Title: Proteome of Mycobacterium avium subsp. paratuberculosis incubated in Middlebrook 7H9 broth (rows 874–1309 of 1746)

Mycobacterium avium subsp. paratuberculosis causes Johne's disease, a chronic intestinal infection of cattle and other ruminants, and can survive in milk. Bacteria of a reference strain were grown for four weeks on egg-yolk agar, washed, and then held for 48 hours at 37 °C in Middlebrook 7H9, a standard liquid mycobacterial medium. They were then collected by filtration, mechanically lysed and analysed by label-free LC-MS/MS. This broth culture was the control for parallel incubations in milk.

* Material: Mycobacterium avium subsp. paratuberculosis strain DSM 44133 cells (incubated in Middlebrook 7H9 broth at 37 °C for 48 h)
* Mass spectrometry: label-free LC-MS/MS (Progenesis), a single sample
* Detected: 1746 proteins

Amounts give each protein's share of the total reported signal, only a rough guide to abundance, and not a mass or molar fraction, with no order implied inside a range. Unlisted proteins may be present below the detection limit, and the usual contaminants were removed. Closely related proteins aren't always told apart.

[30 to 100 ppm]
* AAS02324 hypothetical protein
* AAS02367 hypothetical protein
* AAS02372 hypothetical protein
* AAS02445 hypothetical protein
* AAS02455 hypothetical protein
* AAS02470 hypothetical protein
* AAS02482 hypothetical protein
* AAS02541
* AAS02560 hypothetical protein
* AAS02664 hypothetical protein
* AAS02670
* AAS02721
* AAS02831 hypothetical protein
* AAS02832 hypothetical protein
* AAS03022 hypothetical protein
* AAS03105 hypothetical protein
* AAS03117 hypothetical protein
* AAS03361
* AAS03451
* AAS03584 hypothetical protein
* AAS03726 hypothetical protein
* AAS04113
* AAS04252
* AAS04267
* AAS04274 hypothetical protein
* AAS04303 hypothetical protein
* AAS04330 hypothetical protein
* AAS04401 hypothetical protein
* AAS04463 hypothetical protein
* AAS04604
* AAS04615
* AAS04630
* AAS04697
* AAS04723 hypothetical protein
* AAS04801
* AAS04808
* AAS05019 hypothetical protein
* AAS05032 hypothetical protein
* AAS05114 hypothetical protein
* AAS05115
* AAS05117
* AAS05130 hypothetical protein
* AAS05178 hypothetical protein
* AAS05180 hypothetical protein
* AAS05191
* AAS05207
* AAS05210
* AAS05231 hypothetical protein
* AAS05237 hypothetical protein
* AAS05240
* AAS05252 hypothetical protein
* AAS05256 hypothetical protein
* AAS05558 hypothetical protein
* AAS05566 hypothetical protein
* AAS05611 hypothetical protein
* AAS05630 hypothetical protein
* AAS05631 hypothetical protein
* AAS05634 hypothetical protein
* AAS05640
* AAS05716 hypothetical protein
* AAS05735 hypothetical protein
* AAS05744
* AAS05747 hypothetical protein
* AAS05748 hypothetical protein
* AAS05755
* AAS05772 hypothetical protein
* AAS05803 hypothetical protein
* AAS05818 hypothetical protein
* AAS05819 hypothetical protein
* AAS05829 hypothetical protein
* AAS05832 hypothetical protein
* AAS05858 hypothetical protein
* AAS05930
* AAS05932 hypothetical protein
* AAS05937
* AAS05944
* AAS05957
* AAS05960
* AAS05965
* AAS05976
* AAS05992
* AAS06034
* AAS06074
* AAS06078 hypothetical protein
* AAS06081
* AAS06094 hypothetical protein
* AAS06097 hypothetical protein
* AAS06134 hypothetical protein
* AAS06146
* AAS06149 hypothetical protein
* AAS06170 hypothetical protein
* AAS06172 hypothetical protein
* AAS06190 hypothetical protein
* AAS06205
* AAS06207 hypothetical protein
* AAS06235 hypothetical protein
* AAS06264
* AAS06336 hypothetical protein
* AAS06341
* AAS06393
* AAS06401 hypothetical protein
* AAS06413 hypothetical protein
* AAS06423
* AAS06451 hypothetical protein
* AAS06465 hypothetical protein
* AAS06479
* AAS06482
* AAS06492 hypothetical protein
* AAS06497
* AAS06498 hypothetical protein
* AAS06499
* AAS06500 hypothetical protein
* AAS06505 hypothetical protein
* AAS06509 hypothetical protein
* AAS06510 hypothetical protein
* AAS06516 hypothetical protein
* AAS06527 hypothetical protein
* AAS06528 hypothetical protein
* AAS06530 hypothetical protein
* AAS06543
* AAS06555
* AAS06571 hypothetical protein
* AAS06572 hypothetical protein
* AAS06575
* AAS06593 hypothetical protein
* AAS06610 hypothetical protein
* AAS06624 hypothetical protein
* AAS06627 hypothetical protein
* AAS06647 hypothetical protein
* AAS06667
* AAS06668
* AAS06682
* AAS06683
* AAS06765
* AAS06816 hypothetical protein
* AAS06819 hypothetical protein
* AAS06894
* AGL35697 NAD-dependent DNA ligase LigA
* AGL35980 putative amidohydrolase
* AGL36546 acyl-ACP desaturase
* AGL38979 hypothetical protein
* AGL39266 fructose-bisphosphate aldolase
* dxr 1-deoxy-D-xylulose 5-phosphate reductoisomerase
* ELP46125 hypothetical protein
* ELP47365 hypothetical protein
* ENSBTAP00000002914
* ENSBTAP00000008217
* ENSBTAP00000009715
* ENSBTAP00000013018
* ENSBTAP00000022227
* ENSBTAP00000024328
* ENSBTAP00000027348
* ETB00007 30S ribosomal protein S18
* ETB00008 single-stranded DNA-binding protein
* ETB00009 30S ribosomal protein S6
* ETB00029 membrane protein
* ETB00046 membrane protein
* ETB00194 GDP-mannose 4,6-dehydratase
* ETB00198 methylmalonyl-CoA mutase
* ETB00244 secretion protein EspG
* ETB00251 IclR family transcriptional regulator
* ETB00267
* ETB00295 nitroreductase
* ETB00427 hypothetical protein
* ETB00474 quinolinate synthetase
* ETB00475 NUDIX hydrolase
* ETB00521 indole-3-glycerol-phosphate synthase
* ETB00530 histidinol-phosphate aminotransferase
* ETB00531 nitroreductase
* ETB00555 dephospho-CoA kinase
* ETB00625 hydrolase
* ETB00628 hypothetical protein
* ETB00630 UDP-galactofuranosyl transferase GlfT1
* ETB00634 decaprenylphosphoryl-beta-D-ribose oxidase
* ETB00638 hypothetical protein
* ETB00737 pantoate--beta-alanine ligase
* ETB00751 hypothetical protein
* ETB00884 hydroxylase
* ETB00897 short-chain dehydrogenase
* ETB00921 cyclopropane-fatty-acyl-phospholipid synthase
* ETB00932 aspartate-semialdehyde dehydrogenase
* ETB01038 membrane protein
* ETB01171 cysteine synthase
* ETB01227 amino acid oxidase
* ETB01230 damage-inducible protein CinA
* ETB01315 biotin carboxylase
* ETB01331 ATP-dependent helicase
* ETB01350 methyltransferase
* ETB01355 acyl-CoA dehydrogenase
* ETB01610 transcriptional regulator
* ETB01617
* ETB01635 3-alpha-hydroxysteroid dehydrogenase
* ETB01639 acyl-CoA dehydrogenase
* ETB01658 TetR family transcriptional regulator
* ETB01671 acetyl-CoA acetyltransferase
* ETB01683 3-alpha,7-alpha, 12-alpha-trihydroxy-5-beta-cholest-24-enoyl-CoA hydratase
* ETB01691 acetyl-CoA acetyltransferase
* ETB01789 short-chain dehydrogenase
* ETB01820 hypothetical protein
* ETB01840 cytochrome P450
* ETB01867 cobaltochelatase subunit CobN
* ETB01893 peroxidase
* ETB01917 thioredoxin
* ETB01926 SAM-dependent methlyltransferase
* ETB01930 ubiquitin
* ETB01947 TetR family transcriptional regulator
* ETB01948 acyl-ACP desaturase
* ETB01971 hypothetical protein
* ETB01994 lactate dehydrogenase
* ETB02027 hypothetical protein
* ETB02090 short-chain dehydrogenase
* ETB02092 caib/baif family protein
* ETB02121 amidohydrolase
* ETB02137 cyclase
* ETB02154 esterase
* ETB02158 short-chain dehydrogenase
* ETB02163 acyl-CoA dehydrogenase
* ETB02172 MerR family transcriptional regulator
* ETB02173 hypothetical protein
* ETB02174 transcriptional regulator
* ETB02272 methyltransferase
* ETB02305 S-adenosyl-L-methionine-dependent methyltransferase
* ETB02327 purine biosynthesis protein purH
* ETB02331 hypothetical protein
* ETB02334 TetR family transcriptional regulator
* ETB02343 transcriptional regulator
* ETB02345 acyl-CoA dehydrogenase
* ETB02395 hypothetical protein
* ETB02413 transcription elongation factor GreA
* ETB02418 membrane protein
* ETB02419 3-hydroxyisobutyryl-CoA hydrolase
* ETB02441 long-chain fatty acid--CoA ligase
* ETB02458 4-aminobutyrate aminotransferase
* ETB02486 hypothetical protein
* ETB02487 hypothetical protein
* ETB02497 histidyl-tRNA synthetase
* ETB02580 aspartate carbamoyltransferase
* ETB02582 preprotein translocase subunit SecF
* ETB02591 MerR family transcriptional regulator
* ETB02659 glmZ(sRNA)-inactivating NTPase
* ETB02691 hypothetical protein
* ETB02692 hypothetical protein
* ETB02715 3,4-dihydroxy-2-butanone 4-phosphate synthase
* ETB02805 GDP-mannose-dependent alpha-(1-6)-phosphatidylinositol monomannoside mannosyltransferase
* ETB02908 cytochrome C
* ETB02947 membrane protein
* ETB03129 flavoprotein
* ETB03201 tryptophan synthase subunit alpha
* ETB03209 1-(5-phosphoribosyl)-5-[(5-phosphoribosylamino)methylideneamino] imidazole-4-carboxamide isomerase
* ETB03239 sulfite reductase
* ETB03272 cytochrome P450
* ETB03291 hypothetical protein
* ETB03388 peptidase U62 modulator of DNA gyrase
* ETB03467 PadR family transcriptional regulator
* ETB03614 sulfate ABC transporter permease
* ETB03619 salicylate synthase
* ETB03636 membrane protein
* ETB03665 von Willebrand factor A
* ETB03680 hypothetical protein
* ETB04001 acyl-CoA dehydrogenase
* ETB04078 TetR family transcriptional regulator
* ETB04099 multidrug ABC transporter ATPase
* ETB04106 hypothetical protein
* ETB04254 pyridoxamine 5-phosphate oxidase
* ETB04295 hypothetical protein
* ETB04298 acetyl-CoA acetyltransferase
* ETB04379 peptide chain release factor 1
* ETB04382 UDP-phosphate alpha-N-acetylglucosaminyl 1-phosphate transferase
* ETB04398 threonine synthase
* ETB04399 homoserine kinase
* ETB04451 thioesterase
* ETB04461 alpha/beta hydrolase
* ETB04503 amidase
* ETB04504 cyclase
* ETB04545 sugar ABC transporter permease
* ETB04546 ABC transporter ATP-binding protein
* ETB04547 hypothetical protein
* ETB04562 sodium\x3aproton antiporter
* ETB04739 NAD-dependent epimerase
* ETB04751 iron-sulfur cluster assembly protein HesB
* ETB04811 glucose-6-phosphate 1-dehydrogenase
* ETB04812 6-phosphogluconate dehydrogenase
* ETB04905 membrane protein
* ETB04908 Short-chain Z-isoprenyl diphosphate synthase
* ETB04915 cyclase
* ETB04995 membrane protein
* ETB05035 protease
* ETB05052 acetoacetate decarboxylase
* ETB05054 amidohydrolase
* ETB05075 1-deoxy-D-xylulose-5-phosphate synthase
* ETB05076 3'-5' exonuclease
* ETB05121 RNA polymerase sigma factor
* ETB05149 GTP-binding protein
* ETB05486 hypothetical protein
* ETB05553 ATP-dependent DNA helicase RecG
* ETB05784 hypothetical protein
* ETB07769 TetR family transcriptional regulator
* ETB08687 hypothetical protein
* ETB15018 hypothetical protein
* ETB37441 hypothetical protein
* ETB43416 ABC transporter ATP-binding protein
* fbiB Bifunctional F420 biosynthesis protein FbiB
* glmS Glutamine--fructose-6-phosphate aminotransferase [isomerizing]
* MAP_3385 Putative S-adenosyl-L-methionine-dependent methyltransferase MAP_3385
* MAP_3564 Putative S-adenosyl-L-methionine-dependent methyltransferase MAP_3564
* MAP_3922 Putative glutamate--cysteine ligase 2
* MAP_3996c UPF0336 protein MAP_3996c
* murE UDP-N-acetylmuramoyl-L-alanyl-D-glutamate--2,6-diaminopimelate ligase
* nuoI2/nuoI1 NADH-quinone oxidoreductase subunit I 2
* rnc Ribonuclease 3
* rplL Large ribosomal subunit protein bL12
* rplX Large ribosomal subunit protein uL24
* rpmG2 Large ribosomal subunit protein bL33B
* rpsJ Small ribosomal subunit protein uS10
* rpsP Small ribosomal subunit protein bS16
* rpsS Small ribosomal subunit protein uS19
* thyA Thymidylate synthase

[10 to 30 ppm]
* AAS02358 hypothetical protein
* AAS02681 hypothetical protein
* AAS02945 hypothetical protein
* AAS03325
* AAS03362 hypothetical protein
* AAS03492
* AAS03502 hypothetical protein
* AAS03715 hypothetical protein
* AAS03721 hypothetical protein
* AAS03829 hypothetical protein
* AAS03838 hypothetical protein
* AAS03873
* AAS03948 hypothetical protein
* AAS04255
* AAS04445 hypothetical protein
* AAS04616 hypothetical protein
* AAS04627
* AAS04644 hypothetical protein
* AAS04740 hypothetical protein
* AAS04754 hypothetical protein
* AAS04851 hypothetical protein
* AAS05228 hypothetical protein
* AAS05236 hypothetical protein
* AAS05251
* AAS05286 hypothetical protein
* AAS05766
* AAS05773 hypothetical protein
* AAS05784
* AAS05828 hypothetical protein
* AAS05835 hypothetical protein
* AAS05862
* AAS05864 hypothetical protein
* AAS05947
* AAS05961 hypothetical protein
* AAS05994
* AAS06128 hypothetical protein
* AAS06330 hypothetical protein
* AAS06338 hypothetical protein
* AAS06395 hypothetical protein
* AAS06508 hypothetical protein
* AAS06533
* AAS06537 hypothetical protein
* AAS06544 hypothetical protein
* AAS06660
* AAS06745
* AAS06755 hypothetical protein
* AAS06774
* AAS06876 hypothetical protein
* AGL35219 oxalyl-CoA decarboxylase OxcA
* AGL35540 NADH dehydrogenase I chain G
* ELP46051 hypothetical protein
* ELP47183 hypothetical protein
* ENSBTAP00000005684
* ENSBTAP00000017073
* ENSBTAP00000021166
* ENSBTAP00000056604
* ETB00019 TetR family transcriptional regulator
* ETB00026 Fe-S cluster assembly protein SufB
* ETB00027 spermidine/putrescine ABC transporter ATP-binding protein
* ETB00028 multidrug ABC transporter permease
* ETB00035 6-phosphogluconolactonase
* ETB00050 esterase
* ETB00273 ketoacyl reductase
* ETB00477 acyltransferase
* ETB00527 inositol monophosphatase
* ETB00532 nicotinate-nucleotide pyrophosphorylase
* ETB00623 hypothetical protein
* ETB00721 phosphoglycerate kinase
* ETB01213 S-adenosyl-L-methionine-dependent methyltransferase
* ETB01354 oxidoreductase
* ETB01838 cytochrome P450
* ETB01847 transcriptional regulator
* ETB01915 transcriptional regulator
* ETB01924 mercuric reductase
* ETB02000 pyridoxamine 5'-phosphate oxidase
* ETB02160 hypothetical protein
* ETB02233 UDP-glucose pyrophosphorylase
* ETB02240 hypothetical protein
* ETB02507 hypothetical protein
* ETB02542 aminodeoxychorismate lyase
* ETB02578 carbamoyl phosphate synthase small subunit
* ETB02660 excinuclease ABC subunit C
* ETB02676 phospho-N-acetylmuramoyl-pentapeptide-transferase
* ETB02679 UDP-diphospho-muramoylpentapeptide beta-N-acetylglucosaminyltransferase
* ETB02698 phosphopantothenate synthase
* ETB02752 hypothetical protein
* ETB03071 hypothetical protein
* ETB03105 peroxiredoxin
* ETB03292 heat shock protein 90
* ETB03295 MgtE intracellular domain-contain protein
* ETB03304 hypothetical protein
* ETB03411
* ETB04288 ribonuclease PH
* ETB04290 membrane protein
* ETB04342 methylated-DNA--protein-cysteine methyltransferase
* ETB04462 peptide ABC transporter ATP-binding protein
* ETB04525 MFS transporter
* ETB04529 hypothetical protein
* ETB04644 acyl-CoA synthetase
* ETB04678 N-succinyldiaminopimelate aminotransferase
* ETB04692 mannosyltransferase
* ETB04704 hypothetical protein
* ETB04999 2,3-dihydroxy-2,3-dihydrophenylpropionate dehydrogenase
* ETB05031 methyltransferase
* ETB05131 membrane protein
* ETB05509 acetolactate synthase
* ETB05567 isopropylmalate isomerase
* ETB06879
* ETB08771 hypothetical protein
* ETB26465 dihydrolipoyl dehydrogenase
* ETB52011 hypothetical protein
* folD Bifunctional protein FolD
* infA Translation initiation factor IF-1
* mak Maltokinase
* MAP_3672 R2-like ligand binding oxidase
* MAP_4197c/MAP_4190c Putative S-adenosyl-L-methionine-dependent methyltransferase MAP_4197c
* menD 2-succinyl-5-enolpyruvyl-6-hydroxy-3-cyclohexene-1-carboxylate synthase
* menG Demethylmenaquinone methyltransferase
* ydiU Protein nucleotidyltransferase YdiU